## PF3D7_0510500 – DNA topoisomerase 1, Plasmodium falciparum

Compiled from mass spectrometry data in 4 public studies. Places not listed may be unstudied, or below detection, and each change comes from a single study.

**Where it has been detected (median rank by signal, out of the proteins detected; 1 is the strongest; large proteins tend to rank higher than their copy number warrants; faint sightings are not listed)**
- cultured cells — #1200 of 3800 (2 studies, 1000 to 1300)
- gametocytes — #1400 of 4300 (1 study)
- asexual blood stage (Plasmodium falciparum with Homo sapiens) — #2600 of 5900 (1 study)
- cultured cells (Plasmodium falciparum with Homo sapiens) — #1700 of 2500 (1 study)

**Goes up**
- Plasmodium falciparum gametocytes in cultured human red blood cells | GD1 knockout vs wild type, day 5 | 1.6-fold (n=5)

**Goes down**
- Plasmodium falciparum IGP2 gametocytes in cultured human red blood cells | DPL deletion vs wild type, day 12 | 1.6-fold (n=4)